## Lipids of mouse resident peritoneal macrophages (positive-ion mode)

Resident macrophages were taken from the peritoneal cavity of mice, pelleted, snap-frozen and extracted for untargeted reversed-phase lipidomics. Positive-ion electrospray mainly detects choline-containing lipids (phosphatidylcholines, sphingomyelins, lysophosphatidylcholines), neutral lipids such as triacylglycerols and cholesterol, and some ceramides and glycosphingolipids.

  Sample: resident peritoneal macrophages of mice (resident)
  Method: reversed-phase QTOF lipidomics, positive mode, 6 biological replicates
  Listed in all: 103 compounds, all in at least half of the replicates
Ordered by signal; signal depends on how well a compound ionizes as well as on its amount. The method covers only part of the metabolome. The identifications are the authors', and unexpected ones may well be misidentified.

| compound | seen in |
| --- | --- |
| SM 34:1;O2 | 6/6 |
| PC 32:0 | 6/6 |
| PC 36:4 | 6/6 |
| PC 34:1 | 6/6 |
| PC 34:2 | 6/6 |
| PC P-38:4 or PC O-38:5 | 6/6 |
| PC 36:2 | 6/6 |
| PC P-36:3 or PC O-36:4 | 6/6 |
| SM 42:2;O2 | 6/6 |
| PE P-36:4 or PE O-36:5 | 6/6 |
| PC 38:5 | 6/6 |
| PC 38:6 | 6/6 |
| PC 36:1 | 6/6 |
| PC 36:3 | 6/6 |
| PE P-38:4 or PE O-38:5 | 6/6 |
| PC 34:0 | 6/6 |
| PC 38:3 | 6/6 |
| PC P-34:0 or PC O-34:1 | 6/6 |
| PC 30:0 | 6/6 |
| PC P-36:4 or PC O-36:5 | 6/6 |
| PC 40:6 | 6/6 |
| SM 42:3;O2 | 6/6 |
| PC 40:4 | 6/6 |
| PC O-32:0 | 6/6 |
| PE O-38:6 | 6/6 |
| PC 32:1 | 6/6 |
| PC 40:5 | 6/6 |
| TG 52:4 | 6/6 |
| PC P-38:3 or PC O-38:4 | 6/6 |
| PC 40:7 | 6/6 |
| TG 52:3 | 6/6 |
| SM 42:1;O2 | 6/6 |
| PE O-38:5 | 6/6 |
| PC O-34:2 | 6/6 |
| PC 38:2 | 6/6 |
| PC P-40:4 or PC O-40:5 | 6/6 |
| Cer 42:2;O2 | 6/6 |
| Cholesterol | 6/6 |
| SM 40:1;O2 | 6/6 |
| LPC 18:0 | 6/6 |
| TG 50:1 | 6/6 |
| SM 36:1;O2 | 6/6 |
| SM 34:2;O2 | 6/6 |
| LPC 16:0 | 6/6 |
| SM 33:1;O2 | 6/6 |
| PC 40:8 | 6/6 |
| TG 54:6 | 6/6 |
| PC 31:0 | 6/6 |
| PC P-36:1 or PC O-36:2 | 6/6 |
| PE 38:6 | 6/6 |
| TG 48:0 | 6/6 |
| TG 50:2 | 6/6 |
| TG 52:2 | 6/6 |
| PC 33:0 | 6/6 |
| GlcCer 42:2 | 6/6 |
| PC O-34:0 | 6/6 |
| TG 50:0 | 6/6 |
| SM 41:1;O2 | 6/6 |
| PC 35:1 | 6/6 |
| PE O-40:6 or PE P-40:5 | 6/6 |
| GlcCer 42:1;O2 | 6/6 |
| TG 54:4 | 6/6 |
| TG 54:2 | 6/6 |
| TG 58:2 | 6/6 |
| Cer 42:1;O2 | 6/6 |
| TG 52:1 | 6/6 |
| TG 56:2 | 6/6 |
| PC P-40:3 or PC O-40:4 | 6/6 |
| SM 38:1;O2 | 6/6 |
| PC 33:1 | 6/6 |
| SM 41:2;O2 | 6/6 |
| PC 36:5 | 6/6 |
| PC 34:3 | 6/6 |
| TG 54:3 | 6/6 |
| TG 48:1 | 6/6 |
| GlcCer 40:1;O2 | 6/6 |
| PC 38:4 | 6/6 |
| PC 42:6 | 6/6 |
| TG 58:1 | 6/6 |
| TG 46:0 | 6/6 |
| PC 42:5 | 6/6 |
| PC 42:7 | 6/6 |
| TG 58:4 | 6/6 |
| PC P-42:4 or PC O-42:5 | 6/6 |
| Cer 40:1;O2 | 6/6 |
| TG 56:1 | 6/6 |
| PC 34:4 | 6/6 |
| TG 14:0_14:0_14:0 | 4/6 |
| SM 32:1;O2 | 6/6 |
| TG 56:4 | 4/6 |
| TG 48:2 | 5/6 |
| LacCer 18:1;O2/16:0 | 6/6 |
| Cer 18:1;O2/23:0 | 6/6 |
| LPC 18:1 | 6/6 |
| TG 60:2 | 5/6 |
| TG 56:6 | 6/6 |
| PC P-42:5 or PC O-42:6 | 6/6 |
| TG 56:5 | 6/6 |
| TG 58:8 | 6/6 |
| TG 54:1 | 3/6 |
| TG 58:6 | 5/6 |
| TG 52:0 | 5/6 |
| SM 39:1;O2 | 4/6 |

Sphingomyelin 34:1 and phosphatidylcholines such as PC 32:0, PC 36:4 and PC 34:1 head the list, as expected for membrane-rich cells. Arachidonate-bearing species such as PC 36:4 and ether-linked PC and PE species rank high, which fits macrophages' role as a store of arachidonic acid for eicosanoid production. Ether lipids are annotated as plasmalogen-or-alkyl ether pairs because MS1 data cannot tell these isomers apart.